Title: 5570276, Citrate hydro-lyase in Aedes aegypti

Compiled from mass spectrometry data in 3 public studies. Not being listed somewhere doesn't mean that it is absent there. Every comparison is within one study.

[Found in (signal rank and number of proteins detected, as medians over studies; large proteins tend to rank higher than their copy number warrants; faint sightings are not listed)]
embryo (Aedes aegypti with Wolbachia pipientis) — rank 54 of 1000 (1 study)
larva — rank 70 of 860 (1 study)
testis (Aedes aegypti with Wolbachia pipientis) — rank 170 of 2400 (1 study)
adult female — rank 160 of 450 (1 study)
Aag-2 cells (Aedes aegypti with Chikungunya virus) — rank 640 of 1300 (1 study)
Aag-2 cells — rank 700 of 1400 (1 study)